**Protein composition of wild-type human HEK293T cells [1-477 of 3823]**

Whole-cell lysates of unmodified HEK293T cells, a human embryonic kidney-derived line widely used for protein production, were digested and profiled by label-free mass spectrometry. These cells served as the parental control for cells engineered to overexpress the T cell co-stimulatory ligand OX40L.

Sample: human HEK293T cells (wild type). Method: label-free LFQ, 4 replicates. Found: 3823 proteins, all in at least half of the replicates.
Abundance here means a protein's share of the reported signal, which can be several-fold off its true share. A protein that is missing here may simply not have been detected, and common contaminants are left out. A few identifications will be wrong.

symbol	name	share (%)
ACTG1	Actin, cytoplasmic 2	2.2
TUBA1B	Tubulin alpha-1B chain	1.5
GAPDH	Glyceraldehyde-3-phosphate dehydrogenase	1.3
ENO1	Alpha-enolase	1.3
TUBB4B	Tubulin beta-4B chain	1.3
HSP90AA1	Heat shock protein HSP 90-alpha	1.3
PKM	Pyruvate kinase PKM	1.1
EEF1A1/EEF1A1P5	Elongation factor 1-alpha 1	1.1
HSPA1B/HSPA1A	Heat shock 70 kDa protein 1B	1
H2BC21	Histone H2B type 2-E	1
HSPA8	Heat shock cognate 71 kDa protein	0.98
HNRNPA2B1	Heterogeneous nuclear ribonucleoproteins A2/B1	0.92
ALDOA	Fructose-bisphosphate aldolase A	0.84
PPIA	Peptidyl-prolyl cis-trans isomerase A	0.79
HSPD1	60 kDa heat shock protein, mitochondrial	0.77
HNRNPA1/HNRNPA1L2	Heterogeneous nuclear ribonucleoprotein A1	0.77
PARP1	Poly [ADP-ribose] polymerase 1	0.7
VIM	Vimentin	0.66
CKB	Creatine kinase B-type	0.65
HSP90AB1	Heat shock protein HSP 90-beta	0.64
EEF2	Elongation factor 2	0.62
NCL	Nucleolin	0.58
LDHA	L-lactate dehydrogenase A chain	0.56
PGK1	Phosphoglycerate kinase 1	0.56
HNRNPK	Heterogeneous nuclear ribonucleoprotein K	0.54
TPI1	Triosephosphate isomerase	0.53
CLTC	Clathrin heavy chain 1	0.52
FASN	Fatty acid synthase	0.51
YWHAE	14-3-3 protein epsilon	0.51
H2AC14/H2AC12/H2AC11/…	Histone H2A type 1-J	0.48
CFL1	Cofilin-1	0.44
PRKDC	DNA-dependent protein kinase catalytic subunit	0.41
HNRNPU	Heterogeneous nuclear ribonucleoprotein U	0.41
PRDX1	Peroxiredoxin-1	0.4
LDHB	L-lactate dehydrogenase B chain	0.39
NPM1	Nucleophosmin	0.39
UBA1	Ubiquitin-like modifier-activating enzyme 1	0.35
TUBB	Tubulin beta chain	0.34
NME2	Nucleoside diphosphate kinase B	0.33
HNRNPC	Heterogeneous nuclear ribonucleoproteins C1/C2	0.33
DYNC1H1	Cytoplasmic dynein 1 heavy chain 1	0.33
EIF5A/EIF5AL1/EIF5A2	Eukaryotic translation initiation factor 5A-1	0.33
ATP5F1B	ATP synthase F(1) complex subunit beta, mitochondrial	0.32
MDH2	Malate dehydrogenase, mitochondrial	0.32
PFN1	Profilin-1	0.31
CCT8	T-complex protein 1 subunit theta	0.31
HNRNPH1	Heterogeneous nuclear ribonucleoprotein H	0.3
H4C1	Histone H4	0.3
CCT3	T-complex protein 1 subunit gamma	0.3
RPL4	Large ribosomal subunit protein uL4	0.3
ATP5F1A	ATP synthase F(1) complex subunit alpha, mitochondrial	0.29
RAN	GTP-binding nuclear protein Ran	0.28
MYH9	Myosin-9	0.28
HNRNPA3	Heterogeneous nuclear ribonucleoprotein A3	0.28
VCP	Transitional endoplasmic reticulum ATPase	0.27
DDX39B	Spliceosome RNA helicase DDX39B	0.27
HNRNPM	Heterogeneous nuclear ribonucleoprotein M	0.26
HSPA9	Stress-70 protein, mitochondrial	0.26
CCT2	T-complex protein 1 subunit beta	0.26
RPS3	Small ribosomal subunit protein uS3	0.26
HNRNPD	Heterogeneous nuclear ribonucleoprotein D0	0.25
SLC25A5	ADP/ATP translocase 2	0.25
RACK1	Small ribosomal subunit protein RACK1	0.25
STIP1	Stress-induced-phosphoprotein 1	0.25
HSPE1	10 kDa heat shock protein, mitochondrial	0.25
HSP90B1	Endoplasmin	0.25
DHX9	ATP-dependent RNA helicase A	0.24
GSTP1	Glutathione S-transferase P	0.24
GANAB	Neutral alpha-glucosidase AB	0.24
PDIA3	Protein disulfide-isomerase A3	0.24
TCP1	T-complex protein 1 subunit alpha	0.24
GPI	Glucose-6-phosphate isomerase	0.24
SERBP1	SERPINE1 mRNA-binding protein 1	0.23
RPL3	Large ribosomal subunit protein uL3	0.23
PRDX6	Peroxiredoxin-6	0.23
TKT	Transketolase	0.23
EIF4A1	Eukaryotic initiation factor 4A-I	0.22
XRCC5	X-ray repair cross-complementing protein 5	0.22
PGAM1	Phosphoglycerate mutase 1	0.22
RPS4X	Small ribosomal subunit protein eS4, X isoform	0.22
HSPA5	Endoplasmic reticulum chaperone BiP	0.22
CCT5	T-complex protein 1 subunit epsilon	0.22
PHGDH	D-3-phosphoglycerate dehydrogenase	0.22
ACLY	ATP-citrate synthase	0.21
RPSA	Small ribosomal subunit protein uS2	0.21
RPLP2	Large ribosomal subunit protein P2	0.21
CALM2	Calmodulin	0.21
SFPQ	Splicing factor, proline- and glutamine-rich	0.21
RPL6	Large ribosomal subunit protein eL6	0.21
ILF3	Interleukin enhancer-binding factor 3	0.21
XRCC6	X-ray repair cross-complementing protein 6	0.2
DDX5	Probable ATP-dependent RNA helicase DDX5	0.2
EPRS1	Bifunctional glutamate/proline--tRNA ligase	0.2
IMPDH2	Inosine-5'-monophosphate dehydrogenase 2	0.19
PRDX2	Peroxiredoxin-2	0.19
CCT4	T-complex protein 1 subunit delta	0.19
MTHFD1	C-1-tetrahydrofolate synthase, cytoplasmic	0.19
HSPA4	Heat shock 70 kDa protein 4	0.18
RPLP0	Large ribosomal subunit protein uL10	0.18
HMGB1/HMGB1P1	High mobility group protein B1	0.18
RPS3A	Small ribosomal subunit protein eS1	0.18
PTMA	Prothymosin alpha	0.18
EEF1G	Elongation factor 1-gamma	0.18
PTBP1	Polypyrimidine tract-binding protein 1	0.18
FKBP4	Peptidyl-prolyl cis-trans isomerase FKBP4	0.18
HNRNPL	Heterogeneous nuclear ribonucleoprotein L	0.17
RPS8	Small ribosomal subunit protein eS8	0.17
CCT7	T-complex protein 1 subunit eta	0.17
RPS2	Small ribosomal subunit protein uS5	0.17
RANBP1	Ran-specific GTPase-activating protein	0.17
CALR	Calreticulin	0.16
P4HB	Protein disulfide-isomerase	0.16
PLS3	Plastin-3	0.16
YARS1	Tyrosine--tRNA ligase, cytoplasmic	0.16
KHSRP	Far upstream element-binding protein 2	0.16
MIF	Macrophage migration inhibitory factor	0.16
AKR1B1	Aldo-keto reductase family 1 member B1	0.16
PEBP1	Phosphatidylethanolamine-binding protein 1	0.16
C1QBP	Complement component 1 Q subcomponent-binding protein, mitochondrial	0.16
LMNB1	Lamin-B1	0.16
TUFM	Elongation factor Tu, mitochondrial	0.16
PA2G4	Proliferation-associated protein 2G4	0.15
YWHAZ	14-3-3 protein zeta/delta	0.15
RPL7	Large ribosomal subunit protein uL30	0.15
GART	Trifunctional purine biosynthetic protein adenosine-3	0.15
PCNA	Proliferating cell nuclear antigen	0.15
CCT6A	T-complex protein 1 subunit zeta	0.15
MYH10	Myosin-10	0.15
RBMX	RNA-binding motif protein, X chromosome	0.15
KPNB1	Importin subunit beta-1	0.15
MATR3	Matrin-3	0.15
PARK7	Parkinson disease protein 7	0.15
PAICS	Bifunctional phosphoribosylaminoimidazole carboxylase/phosphoribosylaminoimidazole succinocarboxamide synthetase	0.15
NONO	Non-POU domain-containing octamer-binding protein	0.15
PABPC1	Polyadenylate-binding protein 1	0.15
TXN	Thioredoxin	0.15
FLNA	Filamin-A	0.14
RPS9	Small ribosomal subunit protein uS4	0.14
PDCD6IP	Programmed cell death 6-interacting protein	0.14
SYNCRIP	Heterogeneous nuclear ribonucleoprotein Q	0.14
PPA1	Inorganic pyrophosphatase	0.14
RPL12	Large ribosomal subunit protein uL11	0.14
TRIM28	Transcription intermediary factor 1-beta	0.14
RBBP7	Histone-binding protein RBBP7	0.14
RPS11	Small ribosomal subunit protein uS17	0.14
ACTA1/ACTC1/ACTA2/…	Actin, alpha skeletal muscle	0.14
RPL10A	Large ribosomal subunit protein uL1	0.14
PDIA4	Protein disulfide-isomerase A4	0.13
CANX	Calnexin	0.13
SOD1	Superoxide dismutase [Cu-Zn]	0.13
DDX17	Probable ATP-dependent RNA helicase DDX17	0.13
SHMT2	Serine hydroxymethyltransferase, mitochondrial	0.13
ST13/ST13P5	Hsc70-interacting protein	0.13
RPL15	Large ribosomal subunit protein eL15	0.13
PHB2	Prohibitin-2	0.13
PCBP1	Poly(rC)-binding protein 1	0.13
RUVBL1	RuvB-like 1	0.13
PTGES3	Prostaglandin E synthase 3	0.13
STMN1	Stathmin	0.13
EEF1B2	Elongation factor 1-beta	0.13
LRPPRC	Leucine-rich PPR motif-containing protein, mitochondrial	0.13
RPL7A	Large ribosomal subunit protein eL8	0.13
PYGL	Glycogen phosphorylase, liver form	0.12
RPS16	Small ribosomal subunit protein uS9	0.12
SNRNP200	U5 small nuclear ribonucleoprotein 200 kDa helicase	0.12
NASP	Nuclear autoantigenic sperm protein	0.12
TLN1	Talin-1	0.12
TPM3	Tropomyosin alpha-3 chain	0.12
ANXA6	Annexin A6	0.12
SF3B3	Splicing factor 3B subunit 3	0.12
DDX3X/DDX3Y	ATP-dependent RNA helicase DDX3X	0.12
SUPT16H	FACT complex subunit SPT16	0.12
PDIA6	Protein disulfide-isomerase A6	0.12
SRSF3	Serine/arginine-rich splicing factor 3	0.12
RPL5	Large ribosomal subunit protein uL18	0.12
UCHL1	Ubiquitin carboxyl-terminal hydrolase isozyme L1	0.12
IARS1	Isoleucine--tRNA ligase, cytoplasmic	0.12
IGF2BP1	Insulin-like growth factor 2 mRNA-binding protein 1	0.11
EIF4A3	Eukaryotic initiation factor 4A-III	0.11
EIF3A	Eukaryotic translation initiation factor 3 subunit A	0.11
RPL18	Large ribosomal subunit protein eL18	0.11
NPEPPS	Puromycin-sensitive aminopeptidase	0.11
GDI2	Rab GDP dissociation inhibitor beta	0.11
AHCY	Adenosylhomocysteinase	0.11
ALDH18A1	Delta-1-pyrroline-5-carboxylate synthase	0.11
HNRNPAB	Heterogeneous nuclear ribonucleoprotein A/B	0.11
CAD	Multifunctional protein CAD	0.11
PRDX3	Thioredoxin-dependent peroxide reductase, mitochondrial	0.11
PHB1	Prohibitin 1	0.11
PCBP2	Poly(rC)-binding protein 2	0.11
SET	Protein SET	0.11
VDAC2	Non-selective voltage-gated ion channel VDAC2	0.11
CAND1	Cullin-associated NEDD8-dissociated protein 1	0.11
YBX1	Y-box-binding protein 1	0.11
OAT	Ornithine aminotransferase, mitochondrial	0.11
RPS19	Small ribosomal subunit protein eS19	0.11
GLO1	Lactoylglutathione lyase	0.11
SND1	Staphylococcal nuclease domain-containing protein 1	0.11
RPL9	Large ribosomal subunit protein uL6	0.11
DDB1	DNA damage-binding protein 1	0.1
PRPF8	Pre-mRNA-processing-splicing factor 8	0.1
SSB	Lupus La protein	0.1
PRPF19	Pre-mRNA-processing factor 19	0.1
RPN1	Dolichyl-diphosphooligosaccharide--protein glycosyltransferase subunit 1	0.1
HSP90AB2P	Putative heat shock protein HSP 90-beta 2	0.1
NACA	Nascent polypeptide-associated complex subunit alpha	0.1
ATIC	Bifunctional purine biosynthesis protein ATIC	0.1
ARF1	ADP-ribosylation factor 1	0.099
EEF1D	Elongation factor 1-delta	0.099
H2BC4/H2BC14/H2BC15/…	Histone H2B type 1-C/E/F/G/I	0.099
RPL17	Large ribosomal subunit protein uL22	0.099
ILF2	Interleukin enhancer-binding factor 2	0.098
ACTN4	Alpha-actinin-4	0.098
RPS13	Small ribosomal subunit protein uS15	0.097
MSN	Moesin	0.097
CSE1L	Exportin-2	0.096
TBCA	Tubulin-specific chaperone A	0.095
RPS18	Small ribosomal subunit protein uS13	0.094
RPL30	Large ribosomal subunit protein eL30	0.093
RPL13	Large ribosomal subunit protein eL13	0.092
RCC2	Protein RCC2	0.091
DARS1	Aspartate--tRNA ligase, cytoplasmic	0.091
MDH1	Malate dehydrogenase, cytoplasmic	0.091
RUVBL2	RuvB-like 2	0.09
RPS7	Small ribosomal subunit protein eS7	0.09
TRAP1	Heat shock protein 75 kDa, mitochondrial	0.09
PPP2R1A	Serine/threonine-protein phosphatase 2A 65 kDa regulatory subunit A alpha isoform	0.09
PGD	6-phosphogluconate dehydrogenase, decarboxylating	0.088
PPIB	Peptidyl-prolyl cis-trans isomerase B	0.088
HINT1	Adenosine 5'-monophosphoramidase HINT1	0.088
HSPH1	Heat shock protein 105 kDa	0.087
PSMA7	Proteasome subunit alpha type-7	0.087
ATP1A1	Sodium/potassium-transporting ATPase subunit alpha-1	0.087
EFTUD2	116 kDa U5 small nuclear ribonucleoprotein component	0.087
RPS6	Small ribosomal subunit protein eS6	0.087
PSAT1	Phosphoserine aminotransferase	0.087
DHX15	ATP-dependent RNA helicase DHX15	0.086
SARS1	Serine--tRNA ligase, cytoplasmic	0.086
RPL10	Large ribosomal subunit protein uL16	0.086
SF3B1	Splicing factor 3B subunit 1	0.084
RPS10	Small ribosomal subunit protein eS10	0.083
LARS1	Leucine--tRNA ligase, cytoplasmic	0.083
RPL8	Large ribosomal subunit protein uL2	0.082
SUMO2	Small ubiquitin-related modifier 2	0.082
EIF4G1	Eukaryotic translation initiation factor 4 gamma 1	0.082
SRSF1	Serine/arginine-rich splicing factor 1	0.082
AMOT	Angiomotin	0.082
MAP4	Microtubule-associated protein 4	0.081
VDAC1	Non-selective voltage-gated ion channel VDAC1	0.08
RPL11	Large ribosomal subunit protein uL5	0.08
LTA4H	Leukotriene A-4 hydrolase	0.08
AIFM1	Apoptosis-inducing factor 1, mitochondrial	0.079
CA2	Carbonic anhydrase 2	0.079
RPS27A	Ubiquitin-ribosomal protein eS31 fusion protein	0.078
COPA	Coatomer subunit alpha	0.078
HMGB2	High mobility group protein B2	0.077
RPS15A	Small ribosomal subunit protein uS8	0.077
HNRNPF	Heterogeneous nuclear ribonucleoprotein F	0.077
RPS5	Small ribosomal subunit protein uS7	0.077
RBBP4	Histone-binding protein RBBP4	0.077
ASNS	Asparagine synthetase [glutamine-hydrolyzing]	0.076
YWHAQ	14-3-3 protein theta	0.075
PSMA1	Proteasome subunit alpha type-1	0.075
ANP32A	Acidic leucine-rich nuclear phosphoprotein 32 family member A	0.075
HNRNPA0	Heterogeneous nuclear ribonucleoprotein A0	0.074
MCM6	DNA replication licensing factor MCM6	0.074
IMMT	MICOS complex subunit MIC60	0.074
RPL23A	Large ribosomal subunit protein uL23	0.074
TPR	Nucleoprotein TPR	0.074
FLNB	Filamin-B	0.073
ANXA5	Annexin A5	0.073
IPO5	Importin-5	0.072
CKMT1A	Creatine kinase U-type, mitochondrial	0.072
XPO1	Exportin-1	0.072
ANXA2/ANXA2P2	Annexin A2	0.071
DDX21	Nucleolar RNA helicase 2	0.071
CACYBP	Calcyclin-binding protein	0.071
H2AZ2/H2AZ1	Histone H2A.V	0.071
STRAP	Serine-threonine kinase receptor-associated protein	0.07
SSRP1	FACT complex subunit SSRP1	0.07
PPP1CA	Serine/threonine-protein phosphatase PP1-alpha catalytic subunit	0.07
BANF1	Barrier-to-autointegration factor	0.07
RCC1	Regulator of chromosome condensation	0.069
CS	Citrate synthase, mitochondrial	0.069
CBS	Cystathionine beta-synthase	0.069
HDGF	Hepatoma-derived growth factor	0.069
DDX1	ATP-dependent RNA helicase DDX1	0.068
DDT/DDTL	D-dopachrome decarboxylase	0.068
AARS1	Alanine--tRNA ligase, cytoplasmic	0.068
RPL27	Large ribosomal subunit protein eL27	0.068
RPS12	Small ribosomal subunit protein eS12	0.068
ARHGDIA	Rho GDP-dissociation inhibitor 1	0.067
PSMA5	Proteasome subunit alpha type-5	0.067
PFAS	Phosphoribosylformylglycinamidine synthase	0.067
H3C15/H3C1/H3-4	Histone H3.2	0.067
SRSF7	Serine/arginine-rich splicing factor 7	0.067
SRRM2	Serine/arginine repetitive matrix protein 2	0.066
PSMA6	Proteasome subunit alpha type-6	0.066
CLIC1	Chloride intracellular channel protein 1	0.066
PRPS2	Ribose-phosphate pyrophosphokinase 2	0.066
UQCRC1	Cytochrome b-c1 complex subunit 1, mitochondrial	0.065
TMPO	Lamina-associated polypeptide 2, isoform alpha	0.065
RPL35A	Large ribosomal subunit protein eL33	0.065
GMPS	GMP synthase [glutamine-hydrolyzing]	0.065
HPRT1	Hypoxanthine-guanine phosphoribosyltransferase	0.065
RPL18A	Large ribosomal subunit protein eL20	0.065
MCM7	DNA replication licensing factor MCM7	0.065
HNRNPR	Heterogeneous nuclear ribonucleoprotein R	0.064
PSMD2	26S proteasome non-ATPase regulatory subunit 2	0.064
RTCB	RNA-splicing ligase RtcB homolog	0.064
FUBP1	Far upstream element-binding protein 1	0.064
ACAT1	Acetyl-CoA acetyltransferase, mitochondrial	0.064
YWHAG	14-3-3 protein gamma	0.064
HDLBP	Vigilin	0.064
DLD	Dihydrolipoyl dehydrogenase, mitochondrial	0.063
PSMD11	26S proteasome non-ATPase regulatory subunit 11	0.063
RPS20	Small ribosomal subunit protein uS10	0.062
RPL19	Large ribosomal subunit protein eL19	0.062
KHDRBS1	KH domain-containing, RNA-binding, signal transduction-associated protein 1	0.062
AK2	Adenylate kinase 2, mitochondrial	0.062
EIF3I	Eukaryotic translation initiation factor 3 subunit I	0.062
LUC7L2	Putative RNA-binding protein Luc7-like 2	0.061
MARCKS	Myristoylated alanine-rich C-kinase substrate	0.061
EIF4H	Eukaryotic translation initiation factor 4H	0.061
NUDC	Nuclear migration protein nudC	0.061
HNRNPDL	Heterogeneous nuclear ribonucleoprotein D-like	0.061
RPS14	Small ribosomal subunit protein uS11	0.061
MCM2	DNA replication licensing factor MCM2	0.061
H1-2	Histone H1.2	0.061
CTPS1	CTP synthase 1	0.06
MYL6	Myosin light polypeptide 6	0.06
PSMC4	26S proteasome regulatory subunit 6B	0.06
FKBP3	Peptidyl-prolyl cis-trans isomerase FKBP3	0.06
SERPINH1	Serpin H1	0.06
EIF2S3/EIF2S3B	Eukaryotic translation initiation factor 2 subunit 3	0.06
TALDO1	Transaldolase	0.059
RPL13A	Large ribosomal subunit protein uL13	0.059
SF3B2	Splicing factor 3B subunit 2	0.059
MARS1	Methionine--tRNA ligase, cytoplasmic	0.059
U2AF2	Splicing factor U2AF 65 kDa subunit	0.058
G3BP1	Ras GTPase-activating protein-binding protein 1	0.058
RPS28	Small ribosomal subunit protein eS28	0.058
MCM4	DNA replication licensing factor MCM4	0.058
OTUB1	Ubiquitin thioesterase OTUB1	0.058
EIF3C/EIF3CL	Eukaryotic translation initiation factor 3 subunit C	0.058
GTF2I	General transcription factor II-I	0.058
PGM1	Phosphoglucomutase-1	0.057
IQGAP1	Ras GTPase-activating-like protein IQGAP1	0.057
APEX1	DNA repair nuclease/redox regulator APEX1	0.057
SPTAN1	Spectrin alpha chain, non-erythrocytic 1	0.057
CKAP5	Cytoskeleton-associated protein 5	0.057
FBL	rRNA 2'-O-methyltransferase fibrillarin	0.057
SLC3A2	Amino acid transporter heavy chain SLC3A2	0.057
RARS1	Arginine--tRNA ligase, cytoplasmic	0.057
RANBP2	E3 SUMO-protein ligase RanBP2	0.057
HSD17B4	Peroxisomal multifunctional enzyme type 2	0.056
PRDX4	Peroxiredoxin-4	0.056
GARS1	Glycine--tRNA ligase	0.056
RPL27A	Large ribosomal subunit protein uL15	0.056
PSMD1	26S proteasome non-ATPase regulatory subunit 1	0.056
SPTBN1	Spectrin beta chain, non-erythrocytic 1	0.056
SDHA	Succinate dehydrogenase [ubiquinone] flavoprotein subunit, mitochondrial	0.056
RPS25	Small ribosomal subunit protein eS25	0.055
TAGLN2	Transgelin-2	0.055
SNRPD2	Small nuclear ribonucleoprotein Sm D2	0.055
COPB2	Coatomer subunit beta'	0.055
FHL1	Four and a half LIM domains protein 1	0.055
PDCD5	Programmed cell death protein 5	0.055
PRDX5	Peroxiredoxin-5, mitochondrial	0.055
NAP1L1	Nucleosome assembly protein 1-like 1	0.055
HADHA	Trifunctional enzyme subunit alpha, mitochondrial	0.055
COPB1	Coatomer subunit beta	0.055
TRA2B	Transformer-2 protein homolog beta	0.055
PSMD3	26S proteasome non-ATPase regulatory subunit 3	0.055
NUMA1	Nuclear mitotic apparatus protein 1	0.054
HMGB3	High mobility group protein B3	0.054
RPA1	Replication protein A 70 kDa DNA-binding subunit	0.054
QARS1	Glutamine--tRNA ligase	0.054
RPS17	Small ribosomal subunit protein eS17	0.054
EIF3L	Eukaryotic translation initiation factor 3 subunit L	0.054
KPNA2	Importin subunit alpha-1	0.054
RPL38	Large ribosomal subunit protein eL38	0.053
TXNDC5	Thioredoxin domain-containing protein 5	0.053
RPL22	Large ribosomal subunit protein eL22	0.053
OLA1	Obg-like ATPase 1	0.053
PSMC5	26S proteasome regulatory subunit 8	0.053
PUF60	Poly(U)-binding-splicing factor PUF60	0.053
PRMT1	Protein arginine N-methyltransferase 1	0.053
RHOA	Transforming protein RhoA	0.053
ACO2	Aconitate hydratase, mitochondrial	0.053
RPL23	Large ribosomal subunit protein uL14	0.052
HUWE1	E3 ubiquitin-protein ligase HUWE1	0.052
SNRNP70	U1 small nuclear ribonucleoprotein 70 kDa	0.052
GLUD1/GLUD2	Glutamate dehydrogenase 1, mitochondrial	0.052
PDHA1	Pyruvate dehydrogenase E1 component subunit alpha, somatic form, mitochondrial	0.051
EIF3B	Eukaryotic translation initiation factor 3 subunit B	0.051
SEPTIN7	Septin-7	0.051
PDHB	Pyruvate dehydrogenase E1 component subunit beta, mitochondrial	0.051
CAPZA1	F-actin-capping protein subunit alpha-1	0.051
GSPT1/GSPT2	Eukaryotic peptide chain release factor GTP-binding subunit ERF3A	0.051
TARS1	Threonine--tRNA ligase 1, cytoplasmic	0.05
ETF1	Eukaryotic peptide chain release factor subunit 1	0.05
IRS4	Insulin receptor substrate 4	0.05
PSMB1	Proteasome subunit beta type-1	0.05
VCL	Vinculin	0.05
ACAT2	Acetyl-CoA acetyltransferase, cytosolic	0.05
BCLAF1	Bcl-2-associated transcription factor 1	0.05
SMU1	WD40 repeat-containing protein SMU1	0.05
MAPRE1	Microtubule-associated protein RP/EB family member 1	0.05
HSD17B10	3-hydroxyacyl-CoA dehydrogenase type-2	0.05
CSDE1	Cold shock domain-containing protein E1	0.05
YWHAB	14-3-3 protein beta/alpha	0.049
CBR1	Carbonyl reductase [NADPH] 1	0.049
CALU	Calumenin	0.049
RPL32	Large ribosomal subunit protein eL32	0.049
SAFB	Scaffold attachment factor B1	0.049
CHORDC1	Cysteine and histidine-rich domain-containing protein 1	0.049
ETFB	Electron transfer flavoprotein subunit beta	0.049
AHSA1	Activator of 90 kDa heat shock protein ATPase homolog 1	0.049
SF3A1	Splicing factor 3A subunit 1	0.048
RPL28	Large ribosomal subunit protein eL28	0.048
UQCRC2	Cytochrome b-c1 complex subunit 2, mitochondrial	0.048
LRRC59	Leucine-rich repeat-containing protein 59	0.048
ETFA	Electron transfer flavoprotein subunit alpha, mitochondrial	0.048
RPS26/RPS26P11	Small ribosomal subunit protein eS26	0.048
MTPN	Myotrophin	0.048
MACROH2A1	Core histone macro-H2A.1	0.047
RPS27	Small ribosomal subunit protein eS27	0.047
EZR	Ezrin	0.047
CAP1	Adenylyl cyclase-associated protein 1	0.047
U2AF1	Splicing factor U2AF 35 kDa subunit	0.047
CPNE3	Copine-3	0.047
PSMC2	26S proteasome regulatory subunit 7	0.047
TOP2A	DNA topoisomerase 2-alpha	0.046
NAP1L4	Nucleosome assembly protein 1-like 4	0.046
ERH	Enhancer of rudimentary homolog	0.046
RPL21	Large ribosomal subunit protein eL21	0.046
THRAP3	Thyroid hormone receptor-associated protein 3	0.046
LMNA	Prelamin-A/C	0.046
UBA2	SUMO-activating enzyme subunit 2	0.045
SMC1A	Structural maintenance of chromosomes protein 1A	0.045
DNAJC8	DnaJ homolog subfamily C member 8	0.045
HNRNPH3	Heterogeneous nuclear ribonucleoprotein H3	0.045
SMC2	Structural maintenance of chromosomes protein 2	0.045
CDK1	Cyclin-dependent kinase 1	0.045
TCOF1	Treacle protein	0.045
PSMB5	Proteasome subunit beta type-5	0.045
MAGOHB	Protein mago nashi homolog 2	0.045
PSMA4	Proteasome subunit alpha type-4	0.045
RPLP1	Large ribosomal subunit protein P1	0.044
RPL14	Large ribosomal subunit protein eL14	0.044
SMC4	Structural maintenance of chromosomes protein 4	0.044
RBM14	RNA-binding protein 14	0.044
NOLC1	Nucleolar and coiled-body phosphoprotein 1	0.044
CKAP4	Cytoskeleton-associated protein 4	0.044
GCN1	Stalled ribosome sensor GCN1	0.044
KARS1	Lysine--tRNA ligase	0.044
EIF5B	Eukaryotic translation initiation factor 5B	0.044
DIS3	Exosome complex exonuclease RRP44	0.043
TPT1	Translationally-controlled tumor protein	0.043
ESD	S-formylglutathione hydrolase	0.043
YWHAH	14-3-3 protein eta	0.043
HSPA4L	Heat shock 70 kDa protein 4L	0.043
WDR1	WD repeat-containing protein 1	0.043
ABCE1	ATP-binding cassette sub-family E member 1	0.043
PRKCSH	Glucosidase 2 subunit beta	0.042
PSMA3	Proteasome subunit alpha type-3	0.042
SEPTIN2	Septin-2	0.042
PSMD7	26S proteasome non-ATPase regulatory subunit 7	0.042
SRSF6	Serine/arginine-rich splicing factor 6	0.042
SRRT	Serrate RNA effector molecule homolog	0.042
CHD4	Chromodomain-helicase-DNA-binding protein 4	0.042
MCM3	DNA replication licensing factor MCM3	0.042
SNRPB/SNRPN	Small nuclear ribonucleoprotein-associated proteins B and B'	0.042
CBX3	Chromobox protein homolog 3	0.042
DNAJA1	DnaJ homolog subfamily A member 1	0.042
PNP	Purine nucleoside phosphorylase	0.042

The most abundant proteins are cytoskeletal actin and tubulins, glycolytic enzymes such as GAPDH, enolase and pyruvate kinase, heat shock chaperones and heterogeneous nuclear ribonucleoproteins, as expected for a rapidly growing cultured line.